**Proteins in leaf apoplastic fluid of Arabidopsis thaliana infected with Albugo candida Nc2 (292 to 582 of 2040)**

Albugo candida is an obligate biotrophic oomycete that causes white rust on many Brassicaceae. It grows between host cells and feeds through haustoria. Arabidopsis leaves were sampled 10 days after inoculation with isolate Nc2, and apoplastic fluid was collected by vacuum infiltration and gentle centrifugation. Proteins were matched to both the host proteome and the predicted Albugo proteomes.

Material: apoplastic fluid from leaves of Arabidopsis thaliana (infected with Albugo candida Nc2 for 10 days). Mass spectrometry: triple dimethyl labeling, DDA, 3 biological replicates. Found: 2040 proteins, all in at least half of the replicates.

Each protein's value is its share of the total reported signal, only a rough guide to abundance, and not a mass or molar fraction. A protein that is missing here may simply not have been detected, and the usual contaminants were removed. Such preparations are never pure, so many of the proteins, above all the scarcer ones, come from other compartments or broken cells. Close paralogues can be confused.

• PER21, Peroxidase 21; 0.037%
• CCI39433.1, unnamed protein product from Albugo candida; 0.037%
• F26G5_50, At3g44100; 0.037%
• CYS5, Cysteine proteinase inhibitor 5; 0.036%, annotated in: secreted
• CCI48896.1, unnamed protein product from Albugo candida; 0.036%
• TGG3, Putative myrosinase 3; 0.036%
• CYP38, Peptidyl-prolyl cis-trans isomerase CYP38, chloroplastic; 0.036%, annotated in: plastid and chloroplast
• CCI48172.1, unnamed protein product from Albugo candida; 0.036%
• IMDH3, 3-isopropylmalate dehydrogenase 3, chloroplastic; 0.035%, annotated in: plastid and chloroplast
• PER3, Peroxidase 3; 0.035%, annotated in: secreted
• CCI39767.1, unnamed protein product from Albugo candida; 0.035%
• CYTB5-E, Cytochrome b5 isoform E; 0.035%, annotated in: cell membrane and endoplasmic reticulum
• HEXO3, Beta-hexosaminidase 3; 0.035%, annotated in: cell membrane
• LOS1, Elongation factor 2; 0.035%, annotated in: cytoplasm
• FDH1, Formate dehydrogenase, chloroplastic/mitochondrial; 0.035%, annotated in: mitochondrion and plastid
• At5g07030, Eukaryotic aspartyl protease family protein; 0.035%
• LPD2, Dihydrolipoyl dehydrogenase 2, chloroplastic; 0.035%, annotated in: plastid and chloroplast
• RPI3, Probable ribose-5-phosphate isomerase 3, chloroplastic; 0.034%, annotated in: plastid and chloroplast
• PMDH2, Malate dehydrogenase 2, peroxisomal; 0.034%, annotated in: peroxisome
• PME44, Probable pectinesterase/pectinesterase inhibitor 44; 0.034%, annotated in: secreted and cell wall
• GAD2, Glutamate decarboxylase 2; 0.034%
• F8K7.10, DPP6 N-terminal domain-like protein; 0.034%
• RGP2, UDP-arabinopyranose mutase 2; 0.034%, annotated in: cytoplasm and cytosol
• RPE, Ribulose-5-phosphate-3-epimerase, chloroplastic; 0.034%, annotated in: plastid and chloroplast
• XTH22, Xyloglucan endotransglucosylase/hydrolase protein 22; 0.034%, annotated in: secreted and cell wall
• CCI46013.1, unnamed protein product from Albugo candida; 0.034%
• TBL38, Protein trichome birefringence-like 38; 0.033%, annotated in: membrane
• NCER2, Neutral ceramidase 2; 0.033%, annotated in: secreted and endoplasmic reticulum
• CCI42043.1, unnamed protein product from Albugo candida; 0.033%
• CCI43040.1, unnamed protein product from Albugo candida; 0.033%
• CWINV1, Beta-fructofuranosidase, insoluble isoenzyme CWINV1; 0.033%, annotated in: secreted and extracellular space
• CCI40057.1, unnamed protein product from Albugo candida; 0.033%
• BFRUCT3, Acid beta-fructofuranosidase 3, vacuolar; 0.033%, annotated in: membrane and vacuole
• PER31, Peroxidase 31; 0.032%, annotated in: secreted
• GRF1, 14-3-3-like protein GF14 chi; 0.032%, annotated in: nucleus and cytoplasm
• DAP, LL-diaminopimelate aminotransferase, chloroplastic; 0.032%, annotated in: plastid and chloroplast
• GAPA1, Glyceraldehyde-3-phosphate dehydrogenase GAPA1, chloroplastic; 0.032%, annotated in: plastid and chloroplast
• CYTC-1, Cytochrome c-1; 0.032%, annotated in: mitochondrion
• LRK10L-2.6, Protein SUPPRESSOR OF NPR1-1 CONSTITUTIVE 4; 0.032%, annotated in: cell membrane
• OASB, Cysteine synthase, chloroplastic/chromoplastic; 0.032%, annotated in: plastid and chloroplast
• RRF, Ribosome-recycling factor, chloroplastic; 0.032%, annotated in: plastid and chloroplast
• CCI41986.1, unnamed protein product from Albugo candida; 0.031%
• At1g57720, Probable elongation factor 1-gamma 2; 0.031%
• GPX6, Probable phospholipid hydroperoxide glutathione peroxidase 6, mitochondrial; 0.031%, annotated in: mitochondrion
• GSTL3, Glutathione S-transferase L3; 0.031%, annotated in: cytoplasm and cytosol
• At5g06290, 2-Cys peroxiredoxin BAS1-like, chloroplastic; 0.031%, annotated in: plastid and chloroplast
• At3g16850, Pectin lyase-like superfamily protein; 0.031%
• HSP70-6, Heat shock 70 kDa protein 6, chloroplastic; 0.03%, annotated in: plastid and chloroplast
• F15G16.210, Eukaryotic aspartyl protease family protein; 0.03%
• MDAR1, Monodehydroascorbate reductase 1, peroxisomal; 0.03%, annotated in: peroxisome
• At5g44390, Berberine bridge enzyme-like 25; 0.03%, annotated in: secreted and cell wall
• SBT4.11, Subtilisin-like protease SBT4.11; 0.03%, annotated in: secreted
• CCI41464.1, unnamed protein product from Albugo candida; 0.03%
• SKS17, AT5g66920/MUD21_18; 0.029%
• NSP1, Thiohydroximate-O-sulfate sulfur/sulfate-lyase (nitrile-forming) NSP1; 0.029%
• TPP2, Tripeptidyl-peptidase 2; 0.029%
• CCI48921.1, unnamed protein product from Albugo candida; 0.029%
• CAT2, Catalase-2; 0.029%, annotated in: cytoplasm and cytosol
• At1g70730, Probable phosphoglucomutase, cytoplasmic 2; 0.029%, annotated in: cytoplasm
• MDAR5, Monodehydroascorbate reductase, chloroplastic/mitochondrial; 0.029%, annotated in: plastid and chloroplast
• NDPK2, Nucleoside diphosphate kinase II, chloroplastic; 0.029%, annotated in: plastid and chloroplast
• BCCP1, Biotin carboxyl carrier protein of acetyl-CoA carboxylase 1, chloroplastic; 0.029%, annotated in: plastid and chloroplast
• At1g04420, NAD(P)-linked oxidoreductase superfamily protein; 0.029%
• At1g67280, Probable lactoylglutathione lyase, chloroplastic; 0.028%, annotated in: plastid and chloroplast
• APS1, Glucose-1-phosphate adenylyltransferase small subunit, chloroplastic; 0.028%, annotated in: plastid and chloroplast
• CCI46204.1, unnamed protein product from Albugo candida; 0.028%
• EXL2, Protein EXORDIUM-like 2; 0.028%, annotated in: secreted and extracellular space
• ML3, MD-2-related lipid-recognition protein 3; 0.028%, annotated in: vacuole and endoplasmic reticulum
• At3g63540, Thylakoid lumenal 19 kDa protein, chloroplastic; 0.028%, annotated in: plastid and chloroplast
• AlNc14C26G2557, conserved h from Albugo candida; 0.028%
• GSTF9, Glutathione S-transferase F9; 0.028%, annotated in: cytoplasm and cytosol
• T22E16.90, Glucan endo-1,3-beta-D-glucosidase; 0.027%
• FUC1, Alpha-L-fucosidase 1; 0.027%, annotated in: secreted and extracellular space
• CCI42366.1, unnamed protein product from Albugo candida; 0.027%
• T31J12.3, T31J12.3 protein; 0.027%
• PCAP1, Plasma membrane-associated cation-binding protein 1; 0.027%, annotated in: cell membrane and cytoplasm
• BCA1, Beta carbonic anhydrase 1, chloroplastic; 0.027%, annotated in: plastid and chloroplast
• CP31A, 31 kDa ribonucleoprotein, chloroplastic; 0.027%, annotated in: plastid and chloroplast
• ALDH11A3, NADP-dependent glyceraldehyde-3-phosphate dehydrogenase; 0.027%, annotated in: cytoplasm
• EBM, Mannosylglycoprotein endo-beta-mannosidase; 0.027%
• K1F13.27, CAP (Cysteine-rich secretory proteins, Antigen 5, and Pathogenesis-related 1 protein) superfamily protein; 0.027%
• CSD3, Superoxide dismutase [Cu-Zn] 3; 0.027%, annotated in: peroxisome
• CCI10815.1, unnamed protein product from Albugo candida; 0.027%
• HEXO1, Beta-hexosaminidase 1; 0.027%, annotated in: vacuole
• SCPL51, Serine carboxypeptidase-like 51; 0.027%, annotated in: secreted
• At5g44400, Berberine bridge enzyme-like 26; 0.027%, annotated in: secreted and cell wall
• At5g57330, Glucose-6-phosphate 1-epimerase; 0.026%
• PME51, Probable pectinesterase/pectinesterase inhibitor 51; 0.026%, annotated in: secreted and cell wall
• CCI49767.1, unnamed protein product from Albugo candida; 0.026%
• HEMC, Porphobilinogen deaminase, chloroplastic; 0.026%, annotated in: plastid and chloroplast
• F15K9.16, Eukaryotic aspartyl protease family protein; 0.026%
• APX1, L-ascorbate peroxidase 1, cytosolic; 0.026%, annotated in: cytoplasm
• CAM4/CAM1, Calmodulin-4; 0.026%
• PGIC, Glucose-6-phosphate isomerase, cytosolic; 0.026%, annotated in: cytoplasm
• CCI46588.1, unnamed protein product from Albugo candida; 0.026%
• PAC1, Proteasome subunit alpha type-4-A; 0.026%, annotated in: cytoplasm and nucleus
• KIN2, Stress-induced protein KIN2; 0.026%
• At5g66530, Glucose-6-phosphate 1-epimerase; 0.026%
• At5g67130, PI-PLC X domain-containing protein At5g67130; 0.026%, annotated in: cell membrane
• OPR3, 12-oxophytodienoate reductase 3; 0.026%, annotated in: peroxisome
• GRXC2, Glutaredoxin-C2; 0.026%, annotated in: cytoplasm
• T24D18.18, Nuclear protein; 0.026%
• ENODL17, Early nodulin-like protein 17; 0.025%, annotated in: cell membrane
• FKBP16-3, Peptidyl-prolyl cis-trans isomerase FKBP16-3, chloroplastic; 0.025%, annotated in: plastid and chloroplast
• LYM2, LysM domain-containing GPI-anchored protein 2; 0.025%, annotated in: cell membrane
• CCI40112.1, unnamed protein product from Albugo candida; 0.025%
• CYN, Cyanate hydratase; 0.025%
• CCI40249.1, unnamed protein product from Albugo candida; 0.025%
• SCPL8, Serine carboxypeptidase-like 8; 0.025%, annotated in: vacuole
• PAD1, Proteasome subunit alpha type-7-A; 0.024%, annotated in: cytoplasm and nucleus
• CCI46006.1, unnamed protein product from Albugo candida; 0.024%
• HSP70-10, Heat shock 70 kDa protein 10, mitochondrial; 0.024%, annotated in: mitochondrion
• RD21A, Cysteine proteinase RD21A; 0.024%, annotated in: vacuole and Golgi
• PPC1, Phosphoenolpyruvate carboxylase 1; 0.024%, annotated in: cytoplasm
• VHA-A, V-type proton ATPase catalytic subunit A; 0.024%, annotated in: vacuole
• PBA1, Proteasome subunit beta type-6; 0.024%, annotated in: cytoplasm and nucleus
• MS2, 5-methyltetrahydropteroyltriglutamate--homocysteine methyltransferase 2; 0.023%, annotated in: cytoplasm and cytosol
• EGC2, EG45-like domain containing protein 2; 0.023%, annotated in: secreted
• NIT1, Nitrilase 1; 0.023%
• ALAAT1, Alanine aminotransferase 1, mitochondrial; 0.023%, annotated in: mitochondrion
• CuAOalpha3, Amine oxidase [copper-containing] alpha 3, peroxisomal; 0.023%, annotated in: peroxisome
• C/VIF1, Cell wall / vacuolar inhibitor of fructosidase 1; 0.023%, annotated in: vacuole
• rpl14, Large ribosomal subunit protein uL14c; 0.023%, annotated in: plastid and chloroplast
• CCI46088.1, unnamed protein product from Albugo candida; 0.023%
• EXPA11, Expansin-A11; 0.023%, annotated in: secreted and cell wall
• CCI11048.1, unnamed protein product from Albugo candida; 0.023%
• BGLU18, Beta-D-glucopyranosyl abscisate beta-glucosidase; 0.022%, annotated in: endoplasmic reticulum
• At5g58330, Malate dehydrogenase [NADP], chloroplastic; 0.022%, annotated in: plastid and chloroplast
• CCI44897.1, unnamed protein product from Albugo candida; 0.022%
• ALDH2B4, Aldehyde dehydrogenase family 2 member B4, mitochondrial; 0.022%, annotated in: mitochondrion
• At5g34940, Heparanase-like protein 3; 0.022%, annotated in: lysosome and secreted
• CCI10363.1, unnamed protein product from Albugo candida; 0.022%
• At2g38870, Putative protease inhibitor; 0.021%
• HEME2, Uroporphyrinogen decarboxylase 2, chloroplastic; 0.021%, annotated in: plastid and chloroplast
• PME3, Pectinesterase/pectinesterase inhibitor 3; 0.021%, annotated in: secreted and extracellular space
• At4g18440, Adenylosuccinate lyase; 0.021%
• PAB1, Proteasome subunit alpha type-2-A; 0.021%, annotated in: cytoplasm and nucleus
• At1g02360, At1g02360; 0.021%
• PPDK, Pyruvate, phosphate dikinase 1, chloroplastic; 0.021%, annotated in: plastid and chloroplast
• CLPC1/CLPC2, Chaperone protein ClpC1, chloroplastic; 0.021%, annotated in: plastid and chloroplast
• NTR2, Thioredoxin reductase 2; 0.021%, annotated in: cytoplasm and mitochondrion
• CRT1, Calreticulin-1; 0.021%, annotated in: endoplasmic reticulum
• CCI42617.1, unnamed protein product from Albugo candida; 0.02%
• At4g36195, Prolyl carboxypeptidase like protein; 0.02%
• PAF1, Proteasome subunit alpha type-1-A; 0.02%, annotated in: cytoplasm and nucleus
• PAA2, Proteasome subunit alpha type-6-B; 0.02%, annotated in: cytoplasm and nucleus
• GRF10, 14-3-3-like protein GF14 epsilon; 0.02%, annotated in: nucleus and cytoplasm
• PBE1, Proteasome subunit beta type-5-A; 0.02%, annotated in: cytoplasm and nucleus
• PSBQ1, Oxygen-evolving enhancer protein 3-1, chloroplastic; 0.02%, annotated in: plastid and chloroplast
• CCI10032.1, unnamed protein product from Albugo candida; 0.02%
• CBBY, CBBY-like protein; 0.02%, annotated in: plastid and chloroplast
• CCI40768.1, unnamed protein product from Albugo candida; 0.02%
• ALDH7B4, Aldehyde dehydrogenase family 7 member B4; 0.02%
• At4g31140, Glucan endo-1,3-beta-glucosidase 5; 0.02%, annotated in: cell membrane
• PAE9, Pectin acetylesterase 9; 0.02%, annotated in: secreted and cell wall
• SCPL46, Serine carboxypeptidase-like 46; 0.019%, annotated in: secreted
• At2g44790, Uclacyanin-2; 0.019%, annotated in: cell membrane
• NIR1, Ferredoxin--nitrite reductase, chloroplastic; 0.019%, annotated in: plastid and chloroplast
• At2g04690, Pyridoxamine 5-phosphate oxidase family protein; 0.019%
• AGT1, Serine--glyoxylate aminotransferase; 0.019%, annotated in: peroxisome
• PBG1, Proteasome subunit beta type-4; 0.019%, annotated in: cytoplasm and nucleus
• PAE1, Proteasome subunit alpha type-5-A; 0.019%, annotated in: cytoplasm and nucleus
• CRT2, Calreticulin-2; 0.019%, annotated in: endoplasmic reticulum
• PGK1, Phosphoglycerate kinase 1, chloroplastic; 0.019%, annotated in: plastid and chloroplast
• GSTF7, Glutathione S-transferase F7; 0.018%, annotated in: cytoplasm and cytosol
• At3g02730, Thioredoxin F1, chloroplastic; 0.018%, annotated in: plastid and chloroplast
• SIR, Assimilatory sulfite reductase (ferredoxin), chloroplastic; 0.018%, annotated in: plastid and chloroplast
• GLN2, Glutamine synthetase, chloroplastic/mitochondrial; 0.018%, annotated in: plastid and chloroplast
• CCI46961.1, unnamed protein product from Albugo candida; 0.018%
• APG, GDSL esterase/lipase APG; 0.018%, annotated in: secreted
• At1g09640, Probable elongation factor 1-gamma 1; 0.018%
• PBF1, Proteasome subunit beta type-1; 0.018%, annotated in: cytoplasm and nucleus
• At1g30700, Berberine bridge enzyme-like 8; 0.018%, annotated in: secreted and cell wall
• PME61, Probable pectinesterase/pectinesterase inhibitor 61; 0.017%, annotated in: membrane
• GSTF8, Glutathione S-transferase F8, chloroplastic; 0.017%, annotated in: plastid and chloroplast
• NUDT3, Nudix hydrolase 3; 0.017%
• At5g19240, Uncharacterized GPI-anchored protein At5g19240; 0.017%, annotated in: cell membrane
• A2/A4/A3/…, Elongation factor 1-alpha 2; 0.017%, annotated in: cytoplasm
• MMI9.18, Plant invertase/pectin methylesterase inhibitor superfamily protein; 0.017%
• CCI41910.1, unnamed protein product from Albugo candida; 0.017%, detected in 2 of 3
• ACO2, Aconitate hydratase 2, mitochondrial; 0.017%, annotated in: mitochondrion
• OOP, Organellar oligopeptidase A, chloroplastic/mitochondrial; 0.017%, annotated in: mitochondrion and plastid
• CCI10254.1, unnamed protein product from Albugo candida; 0.017%
• GLDP2, Glycine dehydrogenase (decarboxylating) 2, mitochondrial; 0.017%, annotated in: mitochondrion
• SOX, Sulfite oxidase; 0.017%, annotated in: peroxisome
• HISN8, Histidinol dehydrogenase, chloroplastic; 0.017%, annotated in: plastid and chloroplast
• DHAD, Dihydroxy-acid dehydratase, chloroplastic; 0.017%, annotated in: plastid and chloroplast
• DAP1, AT5g60160/f15l12_20; 0.016%
• RCA, Ribulose bisphosphate carboxylase/oxygenase activase, chloroplastic; 0.016%, annotated in: plastid and chloroplast
• RAN1/RAN3/RAN2, GTP-binding nuclear protein Ran-1; 0.016%, annotated in: nucleus
• CCI46313.1, unnamed protein product from Albugo candida; 0.016%
• CCI48761.1, unnamed protein product from Albugo candida; 0.016%
• CCI42622.1, unnamed protein product from Albugo candida; 0.016%
• SBT3.5, Subtilisin-like protease SBT3.5; 0.016%, annotated in: secreted and cell wall
• SD17, Receptor-like serine/threonine-protein kinase SD1-7; 0.016%, annotated in: cell membrane
• CCI40532.1, unnamed protein product from Albugo candida; 0.016%
• SHM1, Serine hydroxymethyltransferase 1, mitochondrial; 0.016%, annotated in: mitochondrion and cytoplasm
• CCI47610.1, unnamed protein product from Albugo candida; 0.016%
• ACLB-1, ATP-citrate synthase beta chain protein 1; 0.016%, annotated in: cytoplasm and cytosol
• PBD2, Proteasome subunit beta type-2-B; 0.016%, annotated in: cytoplasm and nucleus
• TBL41, Protein trichome birefringence-like 41; 0.016%, annotated in: membrane
• At3g62110, AT3g62110; 0.016%
• TRR14, At4g10300; 0.016%
• GDH1, Glutamate dehydrogenase 1; 0.015%
• EBP1, ERBB-3 BINDING PROTEIN 1; 0.015%, annotated in: nucleus
• CBR2, NADH-cytochrome b5 reductase-like protein; 0.015%, annotated in: mitochondrion
• MLP43, MLP-like protein 43; 0.015%
• HBP1, At1g17100; 0.015%
• CCI46289.1, unnamed protein product from Albugo candida; 0.015%, detected in 2 of 3
• At2g32520, Alpha/beta-Hydrolases superfamily protein; 0.015%
• FBA6, Fructose-bisphosphate aldolase 6, cytosolic; 0.015%, annotated in: cytoplasm and cytosol
• PNSL5, Photosynthetic NDH subunit of lumenal location 5, chloroplastic; 0.015%, annotated in: plastid and chloroplast
• PRF2, Profilin-2; 0.015%, annotated in: cytoplasm and cytoskeleton
• F2A19.90, Pectin lyase-like superfamily protein; 0.015%
• CCI48665.1, unnamed protein product from Albugo candida; 0.015%
• PAP2, Probable inactive purple acid phosphatase 2; 0.015%, annotated in: secreted
• LAP2, Leucine aminopeptidase 2, chloroplastic; 0.015%, annotated in: plastid and chloroplast
• PAG1, Proteasome subunit alpha type-3; 0.015%, annotated in: cytoplasm and nucleus
• ACT2/ACT8, Actin-2; 0.014%, annotated in: cytoplasm and cytoskeleton
• At4g12290, Amine oxidase; 0.014%
• GSTU20, Glutathione S-transferase U20; 0.014%, annotated in: nucleus and cytoplasm
• UVR8, Ultraviolet-B receptor UVR8; 0.014%, annotated in: nucleus and cytoplasm
• PME12, Probable pectinesterase/pectinesterase inhibitor 12; 0.014%, annotated in: secreted and cell wall
• AGAL3, Alpha-galactosidase 3; 0.014%, annotated in: secreted and cell wall
• CCI44491.1, unnamed protein product from Albugo candida; 0.014%
• At4g17830, Acetylornithine deacetylase; 0.014%
• PER47, Peroxidase 47; 0.014%, annotated in: secreted
• ACX1, Peroxisomal acyl-coenzyme A oxidase 1; 0.014%, annotated in: peroxisome
• At4g18970, GDSL esterase/lipase At4g18970; 0.014%, annotated in: secreted
• F5K20_280, At3g53980; 0.014%
• BAM5, Beta-amylase 5; 0.014%, annotated in: cytoplasm
• VHA-B1/VHA-B3, V-type proton ATPase subunit B1; 0.014%, annotated in: vacuole
• CCI42518.1, unnamed protein product from Albugo candida; 0.013%
• PURA, Adenylosuccinate synthetase, chloroplastic; 0.013%, annotated in: plastid and chloroplast
• QCT, Glutaminyl-peptide cyclotransferase; 0.013%, annotated in: endoplasmic reticulum
• XYN5, Endo-1,4-beta-xylanase 5; 0.013%
• APP1, Aminopeptidase P1; 0.013%, annotated in: cytoplasm and cell membrane
• ADG2, Glucose-1-phosphate adenylyltransferase large subunit 1, chloroplastic; 0.013%, annotated in: plastid and chloroplast
• PRF1, Profilin-1; 0.013%, annotated in: cytoplasm and cytoskeleton
• AlNc14C19G1933, unnamed protein product from Albugo candida; 0.013%
• At1g48750, Bifunctional inhibitor/lipid-transfer protein/seed storage 2S albumin superfamily protein; 0.013%
• UGP1, UTP--glucose-1-phosphate uridylyltransferase 1; 0.013%, annotated in: cytoplasm
• At5g10770, Aspartyl protease family protein At5g10770; 0.013%, annotated in: cell membrane
• GRXS12, Monothiol glutaredoxin-S12, chloroplastic; 0.013%, annotated in: plastid and chloroplast
• CML13, Probable calcium-binding protein CML13; 0.013%
• FBA5, Fructose-bisphosphate aldolase 5, cytosolic; 0.013%, annotated in: cytoplasm and cytosol
• At1g07750, At1g07750/F24B9_13; 0.013%
• CPEFG, Elongation factor G, chloroplastic; 0.013%, annotated in: plastid and chloroplast
• At2g43945, Cysteine sulfinate desulfinase/cysteine desulfurase and related enzymes; 0.013%
• At1g08110, Lactoylglutathione lyase; 0.013%
• GSA2, Glutamate-1-semialdehyde 2,1-aminomutase 2, chloroplastic; 0.013%, annotated in: plastid and chloroplast
• PER62, Peroxidase 62; 0.013%, annotated in: secreted
• At5g41870, At5g41870; 0.013%
• AIG2B, Protein AIG2 B; 0.013%
• ASP3, Aspartate aminotransferase 3, chloroplastic; 0.013%, annotated in: plastid and chloroplast
• GDH2, Glutamate dehydrogenase 2; 0.013%, annotated in: mitochondrion
• T16L4.190, Alkaline-phosphatase-like family protein; 0.013%
• At1g30730, Berberine bridge enzyme-like 11; 0.012%, annotated in: secreted and cell wall
• PK, Pyridoxal kinase; 0.012%
• CCI44630.1, unnamed protein product from Albugo candida; 0.012%
• PME34, Probable pectinesterase/pectinesterase inhibitor 34; 0.012%, annotated in: membrane
• CCI11496.1, unnamed protein product from Albugo candida; 0.012%
• atpB, ATP synthase subunit beta, chloroplastic; 0.012%, annotated in: plastid and chloroplast
• SUMO1, Small ubiquitin-related modifier 1; 0.012%, annotated in: nucleus and cytoplasm
• SFGH, S-formylglutathione hydrolase; 0.012%
• At4g13360, 3-hydroxyisobutyryl-CoA hydrolase-like protein 3, mitochondrial; 0.012%, annotated in: mitochondrion
• CCI43351.1, unnamed protein product from Albugo candida; 0.012%
• At5g42100, Glucan endo-1,3-beta-glucosidase 10; 0.012%, annotated in: cell membrane and cell junction
• ACO3, Aconitate hydratase 3, mitochondrial; 0.012%, annotated in: mitochondrion and cytoplasm
• CCI11790.1, unnamed protein product from Albugo candida; 0.012%
• PGMP, Phosphoglucomutase, chloroplastic; 0.012%, annotated in: plastid and chloroplast
• HINT, HISTIDINE TRIAD NUCLEOTIDE-BINDING 2; 0.012%
• PLDALPHA1, Phospholipase D alpha 1; 0.012%, annotated in: cytoplasm and cell membrane
• CCI11650.1, unnamed protein product from Albugo candida; 0.012%
• SPI-1, At1g71950; 0.012%
• CCI41043.1, unnamed protein product from Albugo candida; 0.012%
• PATL1, Patellin-1; 0.012%, annotated in: membrane and cytoplasm
• CCI49997.1, unnamed protein product from Albugo candida; 0.012%
• JAL5, Jacalin-related lectin 5; 0.012%
• At5g19440, At5g19440; 0.012%
• At5g36210, Alpha/beta-Hydrolases superfamily protein; 0.012%
• PDIL1-2, Protein disulfide isomerase-like 1-2; 0.011%, annotated in: endoplasmic reticulum
• PER39, Peroxidase 39; 0.011%, annotated in: secreted
• CYTB5-D, Cytochrome B5 isoform D; 0.011%, annotated in: endoplasmic reticulum
• LHCB1.2/LHCB1.1/LHCB1.3, Chlorophyll a-b binding protein 3, chloroplastic; 0.011%, annotated in: plastid and chloroplast
• JAL35, Jacalin-related lectin 35; 0.011%
• ADK1, Adenosine kinase 1; 0.011%
• CCI44403.1, unnamed protein product from Albugo candida; 0.011%, detected in 2 of 3
• At3g14920, Peptide-N4-(N-acetyl-beta-glucosaminyl)asparagine amidase A protein; 0.011%
• T20H2.2, Thioredoxin superfamily protein; 0.011%
• CuAOgamma1, Amine oxidase [copper-containing] gamma 1; 0.011%, annotated in: secreted and extracellular space